Title: STMN2 Stathmin in Macaca fascicularis

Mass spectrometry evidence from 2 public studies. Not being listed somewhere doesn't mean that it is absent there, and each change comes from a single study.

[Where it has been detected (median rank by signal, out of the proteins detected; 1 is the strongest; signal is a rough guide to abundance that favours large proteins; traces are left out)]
spinal cord [no. 1300 of 5200 (1 study)]
cerebral cortex [no. 2500 of 5300 (1 study)]

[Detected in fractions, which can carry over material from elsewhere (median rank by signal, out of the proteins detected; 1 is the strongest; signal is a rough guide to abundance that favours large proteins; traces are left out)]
cerebral cortex, synaptosomes [no. 920 of 7900 (1 study)]